== Cstdc4 (Cystatin domain containing 4), Mus musculus ==

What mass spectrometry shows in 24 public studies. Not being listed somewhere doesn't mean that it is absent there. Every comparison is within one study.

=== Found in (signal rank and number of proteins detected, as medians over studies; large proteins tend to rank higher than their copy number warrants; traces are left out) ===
- Hoxb8-derived neutrophils — rank 12 of 3900 (1 study)
- lung neutrophils — rank 280 of 4000 (2 studies, 190 to 370)
- blood progenitor cells — rank 420 of 8300 (1 study)
- kidney abscess (Mus musculus with Staphylococcus aureus) — rank 340 of 2100 (1 study)
- Ba/F3 cells — rank 670 of 4900 (1 study)
- abscess interface (Mus musculus with Staphylococcus aureus) — rank 470 of 2200 (1 study)
- blood myeloid cells — rank 780 of 6000 (1 study)
- bone marrow neutrophils — rank 670 of 3400 (1 study)
- synovial fluid — rank 1000 of 2000 (1 study)
- bone marrow — rank 2000 of 7600 (2 studies, 1200 to 2900)
- forepaw — rank 1500 of 3500 (1 study)
- back skin — rank 1900 of 3600 (1 study)
- pelvis — rank 2600 of 6100 (1 study)
- AML cells — rank 2700 of 5600 (1 study)
- forearm bone — rank 2900 of 6400 (1 study)
- femur — rank 3000 of 6200 (1 study)
- lung — rank 3000 of 6300 (5 studies, 710 to 4100)
- Th2 cells — rank 3300 of 7200 (2 studies, 3100 to 3500)
- colon — rank 3900 of 7500 (1 study)

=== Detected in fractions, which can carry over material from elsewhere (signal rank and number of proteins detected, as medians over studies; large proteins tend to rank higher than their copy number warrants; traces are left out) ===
- bone marrow neutrophils, neutrophil extracellular traps — rank 220 of 4600 (1 study)
- bone marrow neutrophils, neutrophil extracellular traps (Mus musculus with SFTS virus) — rank 260 of 4200 (1 study)

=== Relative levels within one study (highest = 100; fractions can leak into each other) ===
- bone marrow 100, spleen 37, lung 19

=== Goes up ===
- adenine-induced chronic kidney disease vs control diet, both vehicle-treated — tibial bone marrow of adult male C57BL/6JCrl mice — 2.6-fold (n=5)
- CD3/CD28 activation for 48 h vs non-stimulated, empty vector — primary CD4+ T cells from mice transduced with an empty vector — quantified only in Control 48 h (n=4)
- adenine-induced chronic kidney disease vs control diet, both vehicle-treated — tibial cortical bone of adult male C57BL/6JCrl mice with bone marrow removed — 3.1-fold (n=5)
- RDEB vs wild type, 3-4 weeks old — forepaws of mice — 15-fold (n=3)
- day 4 neutrophils vs day 0 progenitors, control cells — neutrophils differentiated from mouse Hoxb8 cells for 4 days vs mouse Hoxb8 cell-derived progenitors, before differentiation — 3000-fold (n=3)
- LPS vs untreated, in ROSA control knockout cells — RAW264.7-Dox-Cas9 mouse macrophage cells with Cas9 induced by doxycycline — 5.4-fold (n=3)

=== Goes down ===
- GATA-2 -77 enhancer mutant vs wild type — FACS-sorted blood progenitor cells from mice — 19-fold (n=3)
- FOXK1 overexpression vs empty vector, both activated with CD3/CD28 for 48 h — primary CD4+ T cells from mice transduced with a Foxk1 vector vs primary CD4+ T cells from mice transduced with an empty vector — 2.1-fold (n=4)
- 4 weeks vs 1 week of age — kidney of C57BL/6J mice — quantified only in 1 week (n=10)
- 4 weeks vs 1 week of age — liver of C57BL/6J mice — quantified only in 1 week (n=10)
- Psmb7 knockout vs ROSA control knockout, both stimulated with LPS — RAW264.7-Dox-Cas9 mouse macrophage cells with Cas9 induced by doxycycline — 2.2-fold (n=3)
- 4 weeks vs 1 week of age — spleen of C57BL/6J mice — 120-fold (n=10)

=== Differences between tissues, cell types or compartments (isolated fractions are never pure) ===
- abscess vs cortex, 4 days post infection — Mus musculus — quantified only in Abscess 4 dpi (n=3)